Metabolites identified in red chard (Beta vulgaris) stem by LC-MS/MS

Red chard stems were extracted with ethanol and profiled by reversed-phase LC-MS/MS in positive ion mode. Compounds were named by library matching of their fragment spectra. Chard's red colour comes from betalain pigments, which are made from L-DOPA.

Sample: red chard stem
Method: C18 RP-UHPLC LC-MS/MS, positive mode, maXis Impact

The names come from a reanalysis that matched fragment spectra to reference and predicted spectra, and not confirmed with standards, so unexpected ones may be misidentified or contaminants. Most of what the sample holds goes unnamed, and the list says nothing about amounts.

12-Hydroxyjasmonic acid
3-Methoxytyramine
Dopamine
N-Feruloyl-3-methoxytyramine
Phenylalanine
Tryptophan

Dopamine, its methylated form 3-methoxytyramine, and the hydroxycinnamic amide N-feruloyl-3-methoxytyramine were all matched. All three derive from the tyrosine–DOPA pathway, and Beta vulgaris is known to accumulate dopamine.